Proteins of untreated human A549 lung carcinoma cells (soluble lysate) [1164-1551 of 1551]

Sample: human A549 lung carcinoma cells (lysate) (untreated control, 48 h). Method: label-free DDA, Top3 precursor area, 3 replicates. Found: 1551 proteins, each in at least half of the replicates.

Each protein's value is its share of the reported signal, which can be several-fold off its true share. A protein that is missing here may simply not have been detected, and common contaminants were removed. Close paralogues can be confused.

1164. Zinc finger protein 787 (ZNF787): 30 ppm
1165. Inverted formin-2 (INF2): 30 ppm
1166. Intraflagellar transport protein 27 homolog (IFT27): 30 ppm
1167. Heat shock protein 75 kDa, mitochondrial (TRAP1): 30 ppm
1168. Succinate dehydrogenase [ubiquinone] iron-sulfur subunit, mitochondrial (SDHB): 30 ppm
1169. 5'-3' exonuclease PLD3 (PLD3): 30 ppm
1170. Glutamate-rich WD repeat-containing protein 1 (GRWD1): 30 ppm
1171. Inositol-3-phosphate synthase 1 (ISYNA1): 29 ppm
1172. Neogenin (NEO1): 29 ppm
1173. Polypeptide N-acetylgalactosaminyltransferase 2 (GALNT2): 29 ppm
1174. Aldehyde dehydrogenase X, mitochondrial (ALDH1B1): 29 ppm
1175. Serine/threonine-protein phosphatase 2A 55 kDa regulatory subunit B alpha isoform (PPP2R2A): 29 ppm
1176. Protein NOXP20 (FAM114A1): 29 ppm
1177. Small ribosomal subunit protein uS12 (RPS23): 29 ppm
1178. Golgi resident protein GCP60 (ACBD3): 29 ppm
1179. CD109 antigen (CD109): 29 ppm
1180. EF-hand domain-containing protein D2 (EFHD2): 28 ppm
1181. Glutamine--tRNA ligase (QARS1): 28 ppm
1182. Protein FAM114A2 (FAM114A2): 28 ppm
1183. Probable ATP-dependent RNA helicase DDX5 (DDX5): 28 ppm
1184. Trifunctional purine biosynthetic protein adenosine-3 (GART): 28 ppm
1185. Rho-associated protein kinase 2 (ROCK2): 28 ppm
1186. THUMP domain-containing protein 1 (THUMPD1): 28 ppm
1187. Centrosomal protein of 170 kDa protein B (CEP170B): 28 ppm
1188. Serine/arginine-rich splicing factor 5 (SRSF5): 28 ppm
1189. Eukaryotic translation initiation factor 3 subunit D (EIF3D): 28 ppm
1190. RNA-binding protein 25 (RBM25): 28 ppm
1191. ATP-binding cassette sub-family E member 1 (ABCE1): 28 ppm
1192. Synaptosomal-associated protein 23 (SNAP23): 28 ppm
1193. Testin (TES): 28 ppm
1194. RNA-binding motif protein, X chromosome (RBMX): 27 ppm
1195. Adenine phosphoribosyltransferase (APRT): 27 ppm
1196. Isochorismatase domain-containing protein 1 (ISOC1): 27 ppm
1197. Scaffold attachment factor B1 (SAFB): 27 ppm
1198. DNA ligase 1 (LIG1): 27 ppm
1199. RNA polymerase II-associated protein 3 (RPAP3): 27 ppm
1200. 1,4-alpha-glucan-branching enzyme (GBE1): 27 ppm
1201. Septin-2 (SEPTIN2): 27 ppm
1202. Centromere-associated protein E (CENPE): 27 ppm
1203. Cadherin-2 (CDH2): 27 ppm
1204. Regulator of chromosome condensation (RCC1): 27 ppm
1205. Solute carrier family 2, facilitated glucose transporter member 1 (SLC2A1): 27 ppm
1206. Spermine synthase (SMS): 27 ppm
1207. Serine--tRNA ligase, cytoplasmic (SARS1): 27 ppm
1208. E3 ubiquitin-protein ligase RNF213 (RNF213): 27 ppm
1209. Galactokinase (GALK1): 26 ppm
1210. cAMP-dependent protein kinase type I-alpha regulatory subunit (PRKAR1A): 26 ppm
1211. Tryptophan--tRNA ligase, cytoplasmic (WARS1): 26 ppm
1212. Serine/arginine-rich splicing factor 9 (SRSF9): 26 ppm
1213. NudC domain-containing protein 1 (NUDCD1): 26 ppm
1214. Cysteine-rich motor neuron 1 protein (CRIM1): 26 ppm
1215. Perilipin-2 (PLIN2): 26 ppm
1216. Ubiquitin domain-containing protein UBFD1 (UBFD1): 26 ppm
1217. Septin-7 (SEPTIN7): 25 ppm
1218. Transforming growth factor beta-1 proprotein (TGFB1): 25 ppm
1219. Dihydropteridine reductase (QDPR): 25 ppm
1220. 26S proteasome non-ATPase regulatory subunit 5 (PSMD5): 25 ppm
1221. MYG1 exonuclease (MYG1): 25 ppm
1222. Leucine--tRNA ligase, cytoplasmic (LARS1): 25 ppm
1223. Desmoplakin (DSP): 25 ppm
1224. Inorganic pyrophosphatase 2, mitochondrial (PPA2): 24 ppm, found in 2 of 3
1225. Importin-5 (IPO5): 24 ppm
1226. Echinoderm microtubule-associated protein-like 2 (EML2): 24 ppm
1227. Transcriptional activator protein Pur-alpha (PURA): 24 ppm
1228. Tubulin gamma-1 chain (TUBG1): 24 ppm
1229. Ubiquitin recognition factor in ER-associated degradation protein 1 (UFD1): 24 ppm
1230. Importin subunit alpha-3 (KPNA4): 24 ppm
1231. Fumarylacetoacetase (FAH): 24 ppm
1232. Collagen alpha-2(V) chain (COL5A2): 24 ppm
1233. Glycylpeptide N-tetradecanoyltransferase 1 (NMT1): 24 ppm
1234. SEC23-interacting protein (SEC23IP): 24 ppm
1235. Small ribosomal subunit protein eS17 (RPS17): 24 ppm
1236. Liver carboxylesterase 1 (CES1): 24 ppm
1237. DNA replication licensing factor MCM7 (MCM7): 24 ppm
1238. Developmentally-regulated GTP-binding protein 1 (DRG1): 23 ppm
1239. Unconventional myosin-Ib (MYO1B): 23 ppm
1240. RNA-binding protein 12 (RBM12): 23 ppm
1241. YTH domain-containing family protein 3 (YTHDF3): 23 ppm
1242. Cold shock domain-containing protein E1 (CSDE1): 23 ppm
1243. Probable ATP-dependent RNA helicase DDX46 (DDX46): 22 ppm
1244. NADH-cytochrome b5 reductase 3 (CYB5R3): 22 ppm
1245. Erlin-2 (ERLIN2): 22 ppm
1246. Phosphoserine phosphatase (PSPH): 22 ppm
1247. ATPase GET3 (GET3): 22 ppm
1248. Sodium/potassium-transporting ATPase subunit beta-3 (ATP1B3): 22 ppm
1249. Metalloproteinase inhibitor 2 (TIMP2): 22 ppm
1250. Small ribosomal subunit protein eS24 (RPS24): 22 ppm
1251. Sulfotransferase 1A4 (SULT1A4): 21 ppm
1252. ATP synthase F(1) complex subunit gamma, mitochondrial (ATP5F1C): 21 ppm
1253. Serine/threonine-protein phosphatase CPPED1 (CPPED1): 21 ppm
1254. Polyadenylate-binding protein 4 (PABPC4): 21 ppm
1255. Adenylosuccinate lyase (ADSL): 21 ppm
1256. Ephrin type-A receptor 2 (EPHA2): 21 ppm
1257. Amyloid beta precursor like protein 2 (APLP2): 21 ppm
1258. Beta-hexosaminidase subunit alpha (HEXA): 20 ppm
1259. Importin subunit alpha-6 (KPNA5): 20 ppm
1260. Catalase (CAT): 20 ppm
1261. 2,4-dienoyl-CoA reductase [(3E)-enoyl-CoA-producing], mitochondrial (DECR1): 20 ppm
1262. Acyl-protein thioesterase 1 (LYPLA1): 20 ppm
1263. Bone morphogenetic protein 1 (BMP1): 20 ppm
1264. Cytosolic acyl coenzyme A thioester hydrolase (ACOT7): 20 ppm
1265. Matrilin-2 (MATN2): 20 ppm
1266. Far upstream element-binding protein 3 (FUBP3): 20 ppm
1267. Peptidyl-prolyl cis-trans isomerase F, mitochondrial (PPIF): 20 ppm
1268. Inositol monophosphatase 1 (IMPA1): 20 ppm
1269. Valine--tRNA ligase (VARS1): 20 ppm
1270. Dynein light chain roadblock-type 1 (DYNLRB1): 20 ppm
1271. Collagen alpha-1(VII) chain (COL7A1): 19 ppm
1272. Alanyl-tRNA editing protein Aarsd1 (AARSD1): 19 ppm
1273. N-acetyllactosaminide beta-1,3-N-acetylglucosaminyltransferase 2 (B3GNT2): 19 ppm
1274. Ragulator complex protein LAMTOR1 (LAMTOR1): 19 ppm
1275. Importin-7 (IPO7): 19 ppm
1276. Pappalysin-1 (PAPPA): 19 ppm
1277. Osteopontin (SPP1): 19 ppm
1278. Malectin (MLEC): 19 ppm
1279. Thrombospondin-1 (THBS1): 19 ppm
1280. Insulin-like growth factor 2 mRNA-binding protein 3 (IGF2BP3): 19 ppm
1281. Endothelial protein C receptor (PROCR): 19 ppm
1282. Vesicle-fusing ATPase (NSF): 19 ppm
1283. Protein unc-45 homolog A (UNC45A): 19 ppm
1284. Dystroglycan 1 (DAG1): 19 ppm
1285. Dual specificity protein phosphatase 3 (DUSP3): 18 ppm
1286. Glutaminyl-peptide cyclotransferase (QPCT): 18 ppm
1287. Proteasome subunit beta type-9 (PSMB9): 18 ppm
1288. Ubiquitin-conjugating enzyme E2 H (UBE2H): 18 ppm
1289. Septin-11 (SEPTIN11): 18 ppm
1290. Galactose mutarotase (GALM): 18 ppm
1291. G patch domain-containing protein 8 (GPATCH8): 18 ppm
1292. U5 small nuclear ribonucleoprotein 200 kDa helicase (SNRNP200): 18 ppm
1293. Carbonic anhydrase 12 (CA12): 18 ppm
1294. DnaJ homolog subfamily B member 11 (DNAJB11): 18 ppm
1295. NAD-dependent malic enzyme, mitochondrial (ME2): 18 ppm
1296. Holocytochrome c-type synthase (HCCS): 18 ppm
1297. E3 ubiquitin/ISG15 ligase TRIM25 (TRIM25): 17 ppm
1298. Coatomer subunit zeta-1 (COPZ1): 17 ppm
1299. ADP-ribosylation factor 3 (ARF3): 17 ppm
1300. Glycogenin-1 (GYG1): 17 ppm
1301. Dynamin-1 (DNM1): 17 ppm
1302. C-Jun-amino-terminal kinase-interacting protein 4 (SPAG9): 17 ppm
1303. Metalloproteinase inhibitor 1 (TIMP1): 17 ppm
1304. Small nuclear ribonucleoprotein-associated proteins B and B' (SNRPB): 17 ppm
1305. Ephrin type-B receptor 4 (EPHB4): 17 ppm
1306. GDP-L-fucose synthase (GFUS): 17 ppm
1307. Transport and Golgi organization protein 1 homolog (MIA3): 17 ppm
1308. Ribose-phosphate pyrophosphokinase 2 (PRPS2): 17 ppm
1309. Lysosomal protective protein (CTSA): 17 ppm
1310. Complement C1r subcomponent (C1R): 17 ppm
1311. Cytochrome P450 2S1 (CYP2S1): 17 ppm
1312. Bleomycin hydrolase (BLMH): 17 ppm
1313. Kanadaptin (SLC4A1AP): 16 ppm
1314. Calsyntenin-1 (CLSTN1): 16 ppm
1315. Succinate--CoA ligase [ADP-forming] subunit beta, mitochondrial (SUCLA2): 16 ppm
1316. Glypican-1 (GPC1): 16 ppm
1317. Insulin-degrading enzyme (IDE): 16 ppm
1318. Optineurin (OPTN): 16 ppm
1319. Interferon-inducible double-stranded RNA-dependent protein kinase activator A (PRKRA): 16 ppm
1320. Leucine-rich repeat-containing protein 47 (LRRC47): 16 ppm
1321. Spermidine synthase (SRM): 16 ppm
1322. Transforming growth factor-beta-induced protein ig-h3 (TGFBI): 16 ppm
1323. Clustered mitochondria protein homolog (CLUH): 16 ppm
1324. Ferroptosis suppressor protein 1 (AIFM2): 16 ppm
1325. Prolyl 3-hydroxylase 1 (P3H1): 16 ppm, found in 2 of 3
1326. Cytoplasmic aconitate hydratase (ACO1): 16 ppm
1327. Proteasome subunit beta type-3 (PSMB3): 15 ppm
1328. Signal transducer and activator of transcription 3 (STAT3): 15 ppm
1329. Ras-related protein Rab-21 (RAB21): 15 ppm
1330. Transmembrane protein 106B (TMEM106B): 15 ppm
1331. Sialate O-acetylesterase (SIAE): 15 ppm
1332. Proteasome activator complex subunit 2 (PSME2): 15 ppm, found in 2 of 3
1333. Twinfilin-1 (TWF1): 15 ppm
1334. N-acetylneuraminate-9-phosphate synthase (NANS): 15 ppm
1335. Membrane cofactor protein (CD46): 15 ppm
1336. Aconitate hydratase, mitochondrial (ACO2): 15 ppm
1337. Serine/threonine-protein phosphatase 2A catalytic subunit alpha isoform (PPP2CA): 15 ppm
1338. Transmembrane protein 43 (TMEM43): 15 ppm
1339. D-dopachrome decarboxylase (DDT): 15 ppm
1340. Glucosamine-6-phosphate deaminase 1 (GNPDA1): 15 ppm
1341. Ester hydrolase C11orf54 (C11orf54): 14 ppm
1342. Myeloid leukemia factor 2 (MLF2): 14 ppm, found in 2 of 3
1343. Gamma-glutamyl hydrolase (GGH): 14 ppm
1344. Proteasome adapter and scaffold protein ECM29 (ECPAS): 14 ppm
1345. Proline-rich protein PRCC (PRCC): 14 ppm
1346. Dynein light chain 2, cytoplasmic (DYNLL2): 14 ppm
1347. Protein HTATIP2 (HTATIP2): 14 ppm
1348. Extended synaptotagmin-1 (ESYT1): 14 ppm
1349. NADPH--cytochrome P450 reductase (POR): 14 ppm
1350. Fructose-2,6-bisphosphatase TIGAR (TIGAR): 14 ppm
1351. Dipeptidyl peptidase 2 (DPP7): 14 ppm
1352. Glycogen phosphorylase, liver form (PYGL): 13 ppm
1353. Alpha-mannosidase 2 (MAN2A1): 13 ppm
1354. Polyglutamine-binding protein 1 (PQBP1): 13 ppm
1355. Dipeptidyl peptidase 1 (CTSC): 13 ppm
1356. Serine hydroxymethyltransferase, cytosolic (SHMT1): 13 ppm
1357. Protein PML (PML): 13 ppm
1358. Heterogeneous nuclear ribonucleoprotein D-like (HNRNPDL): 13 ppm
1359. Procollagen-lysine,2-oxoglutarate 5-dioxygenase 1 (PLOD1): 13 ppm
1360. Amidophosphoribosyltransferase (PPAT): 13 ppm
1361. Nuclear cap-binding protein subunit 1 (NCBP1): 13 ppm
1362. MICAL-like protein 1 (MICALL1): 13 ppm
1363. Rab11 family-interacting protein 1 (RAB11FIP1): 13 ppm
1364. Ankyrin repeat and SOCS box protein 9 (ASB9): 13 ppm
1365. Nucleoporin Nup43 (NUP43): 13 ppm
1366. ADP-ribosyl cyclase/cyclic ADP-ribose hydrolase 2 (BST1): 13 ppm
1367. Oxygen-dependent coproporphyrinogen-III oxidase, mitochondrial (CPOX): 13 ppm
1368. Translocon-associated protein subunit delta (SSR4): 13 ppm
1369. Proprotein convertase subtilisin/kexin type 9 (PCSK9): 13 ppm
1370. 17S U2 SnRNP complex component HTATSF1 (HTATSF1): 13 ppm
1371. Glia-derived nexin (SERPINE2): 13 ppm
1372. COP9 signalosome complex subunit 8 (COPS8): 12 ppm
1373. Inter-alpha-trypsin inhibitor heavy chain H5 (ITIH5): 12 ppm
1374. Vacuolar protein sorting-associated protein 4A (VPS4A): 12 ppm, found in 2 of 3
1375. Polypeptide N-acetylgalactosaminyltransferase 10 (GALNT10): 12 ppm
1376. Neutral cholesterol ester hydrolase 1 (NCEH1): 12 ppm
1377. AP-1 complex subunit mu-1 (AP1M1): 12 ppm
1378. Soluble calcium-activated nucleotidase 1 (CANT1): 12 ppm
1379. Serine/threonine-protein phosphatase PP1-alpha catalytic subunit (PPP1CA): 12 ppm
1380. NEDD8-activating enzyme E1 regulatory subunit (NAE1): 12 ppm
1381. Rabankyrin-5 (ANKFY1): 12 ppm
1382. Antigen peptide transporter 1 (TAP1): 12 ppm
1383. Dolichyl-diphosphooligosaccharide--protein glycosyltransferase subunit 2 (RPN2): 12 ppm
1384. ELAV-like protein 1 (ELAVL1): 11 ppm
1385. Large ribosomal subunit protein P1 (RPLP1): 11 ppm
1386. RNA-binding protein RO60 (RO60): 11 ppm
1387. Desmoglein-2 (DSG2): 11 ppm
1388. Integrin beta-5 (ITGB5): 11 ppm
1389. Peptidyl-tRNA hydrolase 2, mitochondrial (PTRH2): 11 ppm
1390. Lamin-B1 (LMNB1): 10 ppm
1391. Protocadherin Fat 1 (FAT1): 10 ppm
1392. Putative phospholipase B-like 2 (PLBD2): 10 ppm
1393. Rho-related GTP-binding protein RhoC (RHOC): 10 ppm
1394. Partitioning defective 3 homolog (PARD3): 10 ppm
1395. Pro-neuregulin-1, membrane-bound isoform (NRG1): 9.8 ppm
1396. Caspase-7 (CASP7): 9.7 ppm
1397. Ras-related protein Rab-14 (RAB14): 9.6 ppm
1398. Probable aminopeptidase NPEPL1 (NPEPL1): 9.6 ppm
1399. F-actin-capping protein subunit alpha-2 (CAPZA2): 9.4 ppm
1400. Collagen alpha-1(XII) chain (COL12A1): 9.4 ppm
1401. F-box only protein 22 (FBXO22): 9.4 ppm
1402. Striatin (STRN): 9.3 ppm, found in 2 of 3
1403. Receptor-type tyrosine-protein phosphatase mu (PTPRM): 9.2 ppm
1404. Reticulocalbin-2 (RCN2): 9.1 ppm
1405. Syndecan-4 (SDC4): 9 ppm
1406. Caspase-6 (CASP6): 8.9 ppm
1407. Long-chain fatty acid transport protein 2 (SLC27A2): 8.9 ppm
1408. Aldehyde dehydrogenase family 16 member A1 (ALDH16A1): 8.8 ppm
1409. Zinc phosphodiesterase ELAC protein 2 (ELAC2): 8.8 ppm
1410. Iron-sulfur cluster assembly enzyme ISCU (ISCU): 8.7 ppm
1411. DNA replication licensing factor MCM5 (MCM5): 8.7 ppm
1412. Lysosomal Pro-X carboxypeptidase (PRCP): 8.6 ppm
1413. Secretory carrier-associated membrane protein 3 (SCAMP3): 8.6 ppm
1414. Cytoskeleton-associated protein 5 (CKAP5): 8.6 ppm
1415. UPF0696 protein C11orf68 (C11orf68): 8.6 ppm
1416. Pro-cathepsin H (CTSH): 8.6 ppm
1417. Syntenin-1 (SDCBP): 8.3 ppm
1418. Peroxisomal 2,4-dienoyl-CoA reductase [(3E)-enoyl-CoA-producing] (DECR2): 8.2 ppm
1419. Fibrillin-2 (FBN2): 8.2 ppm
1420. N-acylneuraminate cytidylyltransferase (CMAS): 7.6 ppm
1421. Prolyl 4-hydroxylase subunit alpha-2 (P4HA2): 7.6 ppm
1422. Cytoplasmic FMR1-interacting protein 2 (CYFIP2): 7.4 ppm
1423. Cleavage and polyadenylation specificity factor subunit 7 (CPSF7): 7.3 ppm
1424. Alkyldihydroxyacetonephosphate synthase, peroxisomal (AGPS): 7.2 ppm
1425. Complement C1s subcomponent (C1S): 7.1 ppm
1426. Lamin-B2 (LMNB2): 7.1 ppm
1427. Small nuclear ribonucleoprotein E (SNRPE): 7 ppm
1428. Dihydropyrimidinase-related protein 3 (DPYSL3): 7 ppm
1429. Beta-1,4-galactosyltransferase 1 (B4GALT1): 7 ppm
1430. Ferrochelatase, mitochondrial (FECH): 6.6 ppm
1431. Rho-related GTP-binding protein RhoG (RHOG): 6.5 ppm, found in 2 of 3
1432. FACT complex subunit SPT16 (SUPT16H): 6.4 ppm
1433. Collagen alpha-2(IV) chain (COL4A2): 6.4 ppm
1434. Bifunctional UDP-N-acetylglucosamine 2-epimerase/N-acetylmannosamine kinase (GNE): 6.3 ppm
1435. Plasminogen activator inhibitor 1 (SERPINE1): 6.2 ppm
1436. Putative protein-lysine deacylase ABHD14B (ABHD14B): 6.1 ppm
1437. Renin receptor (ATP6AP2): 6 ppm
1438. COP9 signalosome complex subunit 2 (COPS2): 6 ppm
1439. UDP-glucose 4-epimerase (GALE): 5.8 ppm
1440. CCN family member 2 (CCN2): 5.8 ppm
1441. Xaa-Pro aminopeptidase 1 (XPNPEP1): 5.6 ppm
1442. Acetyl-CoA acetyltransferase, cytosolic (ACAT2): 5.5 ppm
1443. DNA damage-binding protein 2 (DDB2): 5.4 ppm
1444. Plastin-1 (PLS1): 5.4 ppm
1445. Cyclin-dependent kinase inhibitor 1 (CDKN1A): 5.1 ppm
1446. Cell surface hyaluronidase CEMIP2 (CEMIP2): 5 ppm
1447. Neuronal pentraxin receptor (NPTXR): 5 ppm, found in 2 of 3
1448. Apolipoprotein E (APOE): 5 ppm
1449. Asparagine synthetase [glutamine-hydrolyzing] (ASNS): 4.9 ppm
1450. Sulfhydryl oxidase 2 (QSOX2): 4.9 ppm
1451. Nuclear transport factor 2 (NUTF2): 4.8 ppm
1452. Cyclin-dependent kinase 12 (CDK12): 4.8 ppm
1453. PDZ and LIM domain protein 7 (PDLIM7): 4.7 ppm
1454. Myeloid-derived growth factor (MYDGF): 4.7 ppm
1455. Leucyl-cystinyl aminopeptidase (LNPEP): 4.6 ppm
1456. Exosome RNA helicase MTR4 (MTREX): 4.6 ppm
1457. Extracellular matrix organizing protein FRAS1 (FRAS1): 4.5 ppm, found in 2 of 3
1458. C-type mannose receptor 2 (MRC2): 4.5 ppm
1459. Serine/threonine-protein phosphatase PP1-gamma catalytic subunit (PPP1CC): 4.5 ppm
1460. Mucin-5B (MUC5B): 4.4 ppm, found in 2 of 3
1461. WD40 repeat-containing protein SMU1 (SMU1): 4.2 ppm
1462. Serglycin (SRGN): 4.2 ppm
1463. Proteasome subunit beta type-8 (PSMB8): 4.1 ppm
1464. Aldo-keto reductase family 1 member A1 (AKR1A1): 4 ppm
1465. Tsukushi (TSKU): 3.9 ppm
1466. Eukaryotic initiation factor 4A-II (EIF4A2): 3.8 ppm
1467. Chitinase domain-containing protein 1 (CHID1): 3.7 ppm
1468. Coatomer subunit gamma-2 (COPG2): 3.6 ppm, found in 2 of 3
1469. Prolyl endopeptidase-like (PREPL): 3.3 ppm
1470. Cytosolic purine 5'-nucleotidase (NT5C2): 3.3 ppm, found in 2 of 3
1471. Cleavage stimulation factor subunit 1 (CSTF1): 3.3 ppm
1472. Cystatin-C (CST3): 3.3 ppm
1473. All-trans-retinol 13,14-reductase (RETSAT): 3.3 ppm
1474. Laminin subunit beta-2 (LAMB2): 3.3 ppm
1475. Bifunctional 3'-phosphoadenosine 5'-phosphosulfate synthase 1 (PAPSS1): 3.3 ppm
1476. Neuropilin-1 (NRP1): 3.2 ppm
1477. Heterogeneous nuclear ribonucleoprotein U-like protein 2 (HNRNPUL2): 3.2 ppm, found in 2 of 3
1478. Alpha-galactosidase A (GLA): 3.2 ppm
1479. AP-2 complex subunit alpha-2 (AP2A2): 3.2 ppm, found in 2 of 3
1480. Latent-transforming growth factor beta-binding protein 1 (LTBP1): 3.2 ppm, found in 2 of 3
1481. Endoplasmic reticulum membrane protein complex subunit 7 (EMC7): 3.1 ppm, found in 2 of 3
1482. Amphoterin-induced protein 2 (AMIGO2): 3.1 ppm
1483. Complement factor H (CFH): 3.1 ppm
1484. Platelet-derived growth factor D (PDGFD): 2.9 ppm, found in 2 of 3
1485. Carboxymethylenebutenolidase homolog (CMBL): 2.9 ppm
1486. Glutamine-dependent NAD(+) synthetase (NADSYN1): 2.8 ppm
1487. Transcription factor JunB (JUNB): 2.8 ppm
1488. Amphiregulin (AREG): 2.8 ppm, found in 2 of 3
1489. Follistatin-related protein 3 (FSTL3): 2.8 ppm, found in 2 of 3
1490. Neuropilin-2 (NRP2): 2.8 ppm, found in 2 of 3
1491. Glutathione peroxidase 1 (GPX1): 2.7 ppm, found in 2 of 3
1492. Collagen alpha-1(VI) chain (COL6A1): 2.6 ppm
1493. Receptor-type tyrosine-protein phosphatase kappa (PTPRK): 2.6 ppm
1494. Attractin (ATRN): 2.4 ppm
1495. Aminoacyl tRNA synthase complex-interacting multifunctional protein 2 (AIMP2): 2.4 ppm, found in 2 of 3
1496. DNA dC->dU-editing enzyme APOBEC-3C (APOBEC3C): 2.3 ppm
1497. Macrophage colony-stimulating factor 1 (CSF1): 2.3 ppm
1498. Urokinase-type plasminogen activator (PLAU): 2.3 ppm
1499. Extracellular sulfatase Sulf-2 (SULF2): 2.3 ppm
1500. Ribosome biogenesis protein WDR12 (WDR12): 2.3 ppm, found in 2 of 3
1501. N(4)-(beta-N-acetylglucosaminyl)-L-asparaginase (AGA): 2.1 ppm
1502. Phosphopentomutase (PGM2): 2.1 ppm
1503. Peroxiredoxin-like 2A (PRXL2A): 2 ppm
1504. Small nuclear ribonucleoprotein Sm D2 (SNRPD2): 1.9 ppm
1505. Biotinidase (BTD): 1.9 ppm, found in 2 of 3
1506. Neuronal pentraxin-1 (NPTX1): 1.8 ppm
1507. FERM domain-containing protein 8 (FRMD8): 1.8 ppm, found in 2 of 3
1508. Beta-1,3-galactosyl-O-glycosyl-glycoprotein beta-1,6-N-acetylglucosaminyltransferase 3 (GCNT3): 1.8 ppm
1509. Secreted frizzled-related protein 4 (SFRP4): 1.8 ppm, found in 2 of 3
1510. E3 ubiquitin-protein ligase HUWE1 (HUWE1): 1.8 ppm
1511. Inositol polyphosphate 1-phosphatase (INPP1): 1.8 ppm
1512. 5'-nucleotidase domain-containing protein 1 (NT5DC1): 1.7 ppm
1513. Notchless protein homolog 1 (NLE1): 1.7 ppm, found in 2 of 3
1514. WD repeat-containing protein 5 (WDR5): 1.6 ppm, found in 2 of 3
1515. Lactadherin (MFGE8): 1.6 ppm
1516. Dihydropyrimidinase-related protein 4 (DPYSL4): 1.6 ppm
1517. Cell adhesion molecule CEACAM1 (CEACAM1): 1.6 ppm, found in 2 of 3
1518. Actin-related protein 2/3 complex subunit 1A (ARPC1A): 1.6 ppm
1519. Retinoic acid-induced protein 3 (GPRC5A): 1.6 ppm
1520. Testican-1 (SPOCK1): 1.5 ppm
1521. Heat shock 70 kDa protein 13 (HSPA13): 1.5 ppm
1522. Cochlin (COCH): 1.4 ppm, found in 2 of 3
1523. Vasorin (VASN): 1.3 ppm, found in 2 of 3
1524. Aspartyl aminopeptidase (DNPEP): 1.3 ppm, found in 2 of 3
1525. RNA-binding protein Raly (RALY): 1.1 ppm
1526. F-box only protein 2 (FBXO2): 1.1 ppm
1527. Killer cell lectin-like receptor subfamily G member 2 (KLRG2): 1 ppm, found in 2 of 3
1528. Receptor-type tyrosine-protein phosphatase S (PTPRS): 0.99 ppm
1529. Semaphorin-3C (SEMA3C): 0.92 ppm
1530. Adenylyl cyclase-associated protein 2 (CAP2): 0.88 ppm, found in 2 of 3
1531. 3'(2'),5'-bisphosphate nucleotidase 1 (BPNT1): 0.86 ppm
1532. Dehydrogenase/reductase SDR family member 7 (DHRS7): 0.83 ppm
1533. WD repeat-containing protein 82 (WDR82): 0.81 ppm, found in 2 of 3
1534. Retinaldehyde dehydrogenase 3 (ALDH1A3): 0.74 ppm, found in 2 of 3
1535. Lysosomal alpha-mannosidase (MAN2B1): 0.72 ppm
1536. E3 ubiquitin-protein ligase Mdm2 (MDM2): 0.7 ppm, found in 2 of 3
1537. Procollagen C-endopeptidase enhancer 2 (PCOLCE2): 0.68 ppm, found in 2 of 3
1538. Protocadherin-9 (PCDH9): 0.65 ppm
1539. GTP-binding protein RAD (RRAD): 0.63 ppm, found in 2 of 3
1540. Cathepsin L2 (CTSV): 0.62 ppm, found in 2 of 3
1541. Beta-galactosidase (GLB1): 0.55 ppm
1542. ATP-dependent 6-phosphofructokinase, liver type (PFKL): 0.54 ppm, found in 2 of 3
1543. Versican core protein (VCAN): 0.5 ppm, found in 2 of 3
1544. RNA 3'-terminal phosphate cyclase (RTCA): 0.47 ppm
1545. Disintegrin and metalloproteinase domain-containing protein 9 (ADAM9): 0.46 ppm
1546. Dickkopf-related protein 3 (DKK3): 0.43 ppm
1547. Phosphatidylinositol-binding clathrin assembly protein (PICALM): 0.42 ppm, found in 2 of 3
1548. Histone H2A type 2-C (H2AC20): 0.3 ppm, found in 2 of 3
1549. Carboxypeptidase E (CPE): 0.23 ppm, found in 2 of 3
1550. Nectin-1 (NECTIN1): 0.17 ppm, found in 2 of 3
1551. Transforming growth factor beta-2 proprotein (TGFB2): 0.1 ppm, found in 2 of 3